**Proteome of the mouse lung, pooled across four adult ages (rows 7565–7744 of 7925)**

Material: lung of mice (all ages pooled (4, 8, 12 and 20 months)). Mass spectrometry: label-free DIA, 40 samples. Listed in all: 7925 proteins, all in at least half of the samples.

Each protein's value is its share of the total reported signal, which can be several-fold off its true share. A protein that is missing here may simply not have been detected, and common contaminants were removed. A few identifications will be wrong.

rank	symbol	accession	protein	abundance (ppm)	found_in
7565	Crybg2	A0A2I3BQG2	Crystallin beta-gamma domain-containing 2	0.93	24/40
7566	Cul7	Q8VE73	Cullin-7	0.93	36/40
7567	Gas2l2	Q5SSG4	GAS2-like protein 2	0.93	33/40
7568	Adcy2	Q80TL1	Adenylate cyclase type 2	0.92	38/40
7569	Mphosph6	Q9D1Q1	M-phase phosphoprotein 6	0.92	20/40
7570	Ythdc2	B2RR83	3'-5' RNA helicase YTHDC2	0.92	31/40
7571	Taf2	Q8C176	Transcription initiation factor TFIID subunit 2	0.92	39/40
7572	Lig1	P37913	DNA ligase 1	0.92	30/40
7573	Dnmt3a	O88508	DNA (cytosine-5)-methyltransferase 3A	0.92	40/40
7574	Prkn	Q9WVS6	E3 ubiquitin-protein ligase parkin	0.92	40/40
7575	Zmym2	Q9CU65	Zinc finger MYM-type protein 2	0.92	29/40
7576	Snip1	Q8BIZ6	Smad nuclear-interacting protein 1	0.91	20/40
7577	Abcb11	Q9QY30	Bile salt export pump	0.91	20/40
7578	Nrcam	Q810U4	Neuronal cell adhesion molecule	0.91	33/40
7579	N4bp1	Q6A037	NEDD4-binding protein 1	0.91	24/40
7580	Banp	Q8VBU8	Protein BANP	0.91	40/40
7581	Nectin4	Q8R007	Nectin-4	0.91	34/40
7582	Rgl1	Q60695	Ral guanine nucleotide dissociation stimulator-like 1	0.9	37/40
7583	Lsm14b	Q8CGC4	Protein LSM14 homolog B	0.9	36/40
7584	Rbm12b2	Q66JV4	RNA-binding protein 12B-B	0.9	21/40
7585	Naaladl2	A0A0N4SUJ3	N-acetylated alpha-linked acidic dipeptidase-like 2	0.9	20/40
7586	Atp13a2	Q9CTG6	Polyamine-transporting ATPase 13A2	0.9	35/40
7587	Laptm4b	Q91XQ6	Lysosomal-associated transmembrane protein 4B	0.9	39/40
7588	Rasl12	Q08AT1	Ras-like protein family member 12	0.9	31/40
7589	Senp1	P59110	Sentrin-specific protease 1	0.9	34/40
7590	Rasal3	Q8C2K5	RAS protein activator like-3	0.9	29/40
7591	Ngb	Q9ER97	Neuroglobin	0.89	40/40
7592	Dsc2	P55292	Desmocollin-2	0.89	27/40
7593	Atg4a	Q8C9S8	Cysteine protease ATG4A	0.89	20/40
7594	Tbc1d19	Q8VDV7	TBC1 domain family, member 19	0.88	38/40
7595	Ighv5-6	A0A075B5Q0	Immunoglobulin heavy variable 5-6	0.88	25/40
7596	Trub1	Q8C0D0	Pseudouridylate synthase TRUB1	0.88	38/40
7597	Traf3ip3	Q8C0G2	TRAF3-interacting JNK-activating modulator	0.88	40/40
7598	Plpp6	Q9D4F2	Polyisoprenoid diphosphate/phosphate phosphohydrolase PLPP6	0.88	30/40
7599	Mmp14	P53690	Matrix metalloproteinase-14	0.87	33/40
7600	Tcte1	A6H639	Dynein regulatory complex subunit 5	0.87	25/40
7601	Vezt	Q3ZK22	Vezatin	0.86	36/40
7602	Emilin2	Q8K482	EMILIN-2	0.86	32/40
7603	Zfyve9	A2A8R0	Zinc finger FYVE domain-containing protein	0.86	29/40
7604	Cep120	Q7TSG1	Centrosomal protein of 120 kDa	0.86	26/40
7605	Ints15	Q8BGA7	Integrator complex subunit 15	0.85	27/40
7606	Abhd17a	Q99JW1	Alpha/beta hydrolase domain-containing protein 17A	0.85	26/40
7607	Setd1b	Q8CFT2	Histone-lysine N-methyltransferase SETD1B	0.85	33/40
7608	Bin3	Q9JI08	Bridging integrator 3	0.85	39/40
7609	Daxx	O35613	Death domain-associated protein 6	0.85	27/40
7610	Polr3c	Q9D483	DNA-directed RNA polymerase III subunit RPC3	0.85	26/40
7611	Mafk	Q61827	Transcription factor MafK	0.85	31/40
7612	Flvcr2	Q91X85	Choline/ethanolamine transporter FLVCR2	0.84	26/40
7613	Ulk1	O70405	Serine/threonine-protein kinase ULK1	0.84	31/40
7614	Plekhg1	A0A5F8MPP0	Pleckstrin homology domain-containing, family G (with RhoGef domain) member 1	0.84	38/40
7615	Limk1	P53668	LIM domain kinase 1	0.84	34/40
7616	Fgd6	Q69ZL1	FYVE, RhoGEF and PH domain-containing protein 6	0.84	36/40
7617	Ighv1-75	A0A075B5Y2	Immunoglobulin heavy variable 1-75	0.84	36/40
7618	Rb1	P13405	Retinoblastoma-associated protein	0.84	38/40
7619	Ralgps2	Q9ERD6	Ras-specific guanine nucleotide-releasing factor RalGPS2	0.83	31/40
7620	Tbc1d8	Q9Z1A9	TBC1 domain family member 8	0.83	22/40
7621	Caap1	Q8VDY9	Caspase activity and apoptosis inhibitor 1	0.83	35/40
7622	Top2a	Q01320	DNA topoisomerase 2-alpha	0.83	28/40
7623	Brms1	Q99N20	Breast cancer metastasis-suppressor 1 homolog	0.83	37/40
7624	Jag1	Q9QXX0	Protein jagged-1	0.83	40/40
7625	Mpv17l2	Q8VIK2	Mpv17-like protein 2	0.83	23/40
7626	1700029J07Rik	A0A668KL95	RIKEN cDNA 1700029J07 gene	0.83	26/40
7627	Il1rn	P25085	Interleukin-1 receptor antagonist protein	0.83	20/40
7628	Nudt18	Q3U2V3	8-oxo-dGDP phosphatase NUDT18	0.83	28/40
7629	Kdm6a	O70546	Lysine-specific demethylase 6A	0.83	40/40
7630	Tcea3	P23881	Transcription elongation factor A protein 3	0.83	40/40
7631	Mras	O08989	Ras-related protein M-Ras	0.82	31/40
7632	Sirt3	Q8R104	NAD-dependent protein deacetylase sirtuin-3	0.82	35/40
7633	Rnf130	Q8VEM1	E3 ubiquitin-protein ligase RNF130	0.82	39/40
7634	B3galt6	Q91Z92	Beta-1,3-galactosyltransferase 6	0.82	21/40
7635	Med1	Q925J9	Mediator of RNA polymerase II transcription subunit 1	0.82	40/40
7636	Fam174a	Q9D3L0	Membrane protein FAM174A	0.82	39/40
7637	Dnaaf3	Q3UYV8	Dynein axonemal assembly factor 3	0.81	27/40
7638	Prepl	Q8C167	Prolyl endopeptidase-like	0.8	23/40
7639	Mid2	Q9QUS6	Probable E3 ubiquitin-protein ligase MID2	0.8	30/40
7640	Dnase1l1	Q9D7J6	Deoxyribonuclease-1-like 1	0.79	39/40
7641	Clcn3	P51791	H(+)/Cl(-) exchange transporter 3	0.79	20/40
7642	Cant1	Q8VCF1	Soluble calcium-activated nucleotidase 1	0.79	40/40
7643	Cckar	O08786	Cholecystokinin receptor type A	0.79	38/40
7644	Rin1	Q921Q7	Ras and Rab interactor 1	0.78	40/40
7645	Yaf2	Q99LW6	YY1-associated factor 2	0.78	38/40
7646	Adamtsl5	D3Z689	ADAMTS-like 5	0.78	40/40
7647	Lrrc23	O35125	Leucine-rich repeat-containing protein 23	0.78	24/40
7648	Usp11	Q99K46	Ubiquitin carboxyl-terminal hydrolase 11	0.77	40/40
7649	Fv4	P11370	Retrovirus-related Env polyprotein from Fv-4 locus	0.77	22/40
7650	Arhgap28	Q8BN58	Rho GTPase-activating protein 28	0.77	32/40
7651	Rtf2	Q99K95	Replication termination factor 2	0.77	38/40
7652	Ino80c	Q8BHA0	INO80 complex subunit C	0.76	24/40
7653	Tgfbr1	Q64729	TGF-beta receptor type-1	0.76	30/40
7654	Tmco4	Q91WU4	Transmembrane and coiled-coil domain-containing protein 4	0.76	38/40
7655	Kansl2	Q8BQR4	KAT8 regulatory NSL complex subunit 2	0.76	38/40
7656	Ophn1	Q99J31	Oligophrenin-1	0.76	23/40
7657	Galnt7	Q80VA0	N-acetylgalactosaminyltransferase 7	0.76	31/40
7658	Pign	Q9R1S3	GPI ethanolamine phosphate transferase 1	0.76	25/40
7659	Dnaaf2	Q8BPI1	Protein kintoun	0.76	31/40
7660	Lto1	Q8CH62	Protein LTO1 homolog	0.75	37/40
7661	Znf106	O88466	Zinc finger protein 106	0.75	33/40
7662	Wasf3	Q8VHI6	Actin-binding protein WASF3	0.75	35/40
7663	Mst1	P26928	Hepatocyte growth factor-like protein	0.75	24/40
7664	Zfand5	O88878	AN1-type zinc finger protein 5	0.74	40/40
7665	Mppe1	Q80XL7	Metallophosphoesterase 1	0.74	28/40
7666	Zkscan1	Q8BGS3	Zinc finger protein with KRAB and SCAN domains 1	0.74	39/40
7667	Tec	P24604	Tyrosine-protein kinase Tec	0.74	21/40
7668	Serpine1	P22777	Plasminogen activator inhibitor 1	0.74	31/40
7669	Cplx2	P84086	Complexin-2	0.74	26/40
7670	Tti1	Q91V83	TELO2-interacting protein 1 homolog	0.73	40/40
7671	Zfp37	P17141	Zinc finger protein 37	0.73	33/40
7672	Arhgap12	Q8C0D4	Rho GTPase-activating protein 12	0.73	38/40
7673	Ly6g	P35461	Lymphocyte antigen 6G	0.73	21/40
7674	Zmym3	Q9JLM4	Zinc finger MYM-type protein 3	0.73	33/40
7675	Taf13	P61216	Transcription initiation factor TFIID subunit 13	0.73	21/40
7676	Otogl	F7A4A7	Otogelin-like protein	0.73	38/40
7677	Hsd3b7	Q9EQC1	3 beta-hydroxysteroid dehydrogenase type 7	0.73	33/40
7678	Ccnl2	Q9JJA7	Cyclin-L2	0.72	20/40
7679	Ddx24	Q9ESV0	ATP-dependent RNA helicase DDX24	0.72	40/40
7680	Klhl11	Q8CE33	Kelch-like protein 11	0.72	40/40
7681	Dph6	Q9CQ28	Diphthine--ammonia ligase	0.72	34/40
7682	Pdp2	Q504M2	[Pyruvate dehydrogenase [acetyl-transferring]]-phosphatase 2, mitochondrial	0.72	28/40
7683	Tut4	B2RX14	Terminal uridylyltransferase 4	0.71	33/40
7684	Plekhh3	Q8VCE9	Pleckstrin homology domain-containing family H member 3	0.71	34/40
7685	Nxt1	Q9QZV9	NTF2-related export protein 1	0.71	29/40
7686	Trim24	Q64127	Transcription intermediary factor 1-alpha	0.71	35/40
7687	Sirt6	P59941	NAD-dependent protein deacylase sirtuin-6	0.71	25/40
7688	Lmo4	P61969	LIM domain transcription factor LMO4	0.7	39/40
7689	Hirip3	Q8BLH7	HIRA-interacting protein 3	0.7	23/40
7690	Col5a1	O88207	Collagen alpha-1(V) chain	0.7	34/40
7691	Smarcd3	Q6P9Z1	SWI/SNF-related matrix-associated actin-dependent regulator of chromatin subfamily D member 3	0.7	34/40
7692	Urb1	Q571H0	Nucleolar pre-ribosomal-associated protein 1	0.7	38/40
7693	Cpeb3	Q7TN99	Cytoplasmic polyadenylation element-binding protein 3	0.7	30/40
7694	Miga1	Q4QQM5	Mitoguardin 1	0.7	32/40
7695	Rcbtb1	Q6NXM2	RCC1 and BTB domain-containing protein 1	0.7	21/40
7696	Serpinb3c	A2RSF9	Serine (Or cysteine) peptidase inhibitor, clade B, member 3C	0.7	25/40
7697	Rnf34	Q99KR6	E3 ubiquitin-protein ligase RNF34	0.7	22/40
7698	Tctn3	Q8R2Q6	Tectonic-3	0.69	30/40
7699	Mpnd	Q3TV65	MPN domain-containing protein	0.69	35/40
7700	Smim11	Q99J19	Small integral membrane protein 11	0.69	20/40
7701	Lmbrd2	Q8C561	G-protein coupled receptor-associated protein LMBRD2	0.69	34/40
7702	Pdk4	O70571	[Pyruvate dehydrogenase (acetyl-transferring)] kinase isozyme 4, mitochondrial	0.69	30/40
7703	Polr3e	Q9CZT4	DNA-directed RNA polymerase III subunit RPC5	0.69	38/40
7704	Poll	Q9QXE2	DNA polymerase lambda	0.68	34/40
7705	Cdk5rap2	Q8K389	CDK5 regulatory subunit-associated protein 2	0.68	36/40
7706	Klf13	Q9JJZ6	Krueppel-like factor 13	0.68	26/40
7707	Rell1	Q8K2J7	RELT-like protein 1	0.67	35/40
7708	Lgals2	Q9CQW5	Galectin-2	0.67	31/40
7709	Fundc1	Q9DB70	FUN14 domain-containing protein 1	0.67	31/40
7710	Zmynd10	Q99ML0	Zinc finger MYND domain-containing protein 10	0.67	39/40
7711	Adck5	Q80V03	Uncharacterized aarF domain-containing protein kinase 5	0.67	22/40
7712	Mtarc1	Q9CW42	Mitochondrial amidoxime-reducing component 1	0.67	21/40
7713	Dnah1	E9Q8T7	Dynein axonemal heavy chain 1	0.67	28/40
7714	Tspan5	P62080	Tetraspanin-5	0.66	34/40
7715	Wdr55	Q9CX97	WD repeat-containing protein 55	0.66	21/40
7716	Ift57	Q8BXG3	Intraflagellar transport protein 57 homolog	0.66	34/40
7717	Itpk1	Q8BYN3	Inositol-tetrakisphosphate 1-kinase	0.66	36/40
7718	Galnt3	P70419	Polypeptide N-acetylgalactosaminyltransferase 3	0.66	20/40
7719	Foxj3	Q8BUR3	Forkhead box protein J3	0.66	39/40
7720	Ccm2l	Q8VCC6	Cerebral cavernous malformations 2 protein-like	0.66	23/40
7721	Tnc	Q80YX1	Tenascin	0.66	40/40
7722	Pias2	Q8C5D8	E3 SUMO-protein ligase PIAS2	0.66	37/40
7723	Ighv7-4	A0A0A6YXL5	Immunoglobulin heavy variable 7-4	0.66	20/40
7724	Taf5l	Q91WQ5	TAF5-like RNA polymerase II p300/CBP-associated factor-associated factor 65 kDa subunit 5L	0.65	26/40
7725	Ccnd3	P30282	G1/S-specific cyclin-D3	0.65	39/40
7726	Hmgn3	Q9DCB1	High mobility group nucleosome-binding domain-containing protein 3	0.65	35/40
7727	Muc4	Q8JZM8	Mucin-4	0.65	28/40
7728	Ighv2-9	A0A075B5Q5	Immunoglobulin heavy variable 2-9	0.65	36/40
7729	Vmac	Q8BP01	Vimentin-type intermediate filament-associated coiled-coil protein	0.65	20/40
7730	Gtpbp6	Q3U6U5	Putative GTP-binding protein 6	0.65	36/40
7731	Hook2	Q7TMK6	Protein Hook homolog 2	0.65	26/40
7732	Pcf11	G3X9Z4	Pre-mRNA cleavage complex 2 protein Pcf11	0.65	33/40
7733	Selenow	P63300	Selenoprotein W	0.64	37/40
7734	Foxk2	Q3UCQ1	Forkhead box protein K2	0.64	39/40
7735	Smg5	Q6ZPY2	Nonsense-mediated mRNA decay factor SMG5	0.64	35/40
7736	Mmp25	Q3U435	Matrix metalloproteinase-25	0.64	25/40
7737	Rnft1	Q9DCN7	E3 ubiquitin-protein ligase RNFT1	0.63	20/40
7738	Porcn	Q9JJJ7	Protein-serine O-palmitoleoyltransferase porcupine	0.63	23/40
7739	Kctd14	A0A0U1RNG7	Potassium channel tetramerisation domain-containing 14	0.63	33/40
7740	Atg101	Q9D8Z6	Autophagy-related protein 101	0.63	40/40
7741	Gtpbp8	Q9CY28	GTP-binding protein 8	0.63	39/40
7742	Mindy4	Q3UQI9	Probable ubiquitin carboxyl-terminal hydrolase MINDY-4	0.63	39/40
7743	Amy1	P00687	Alpha-amylase 1	0.63	31/40
7744	Tbkbp1	A2A9T0	TANK-binding kinase 1-binding protein 1	0.63	39/40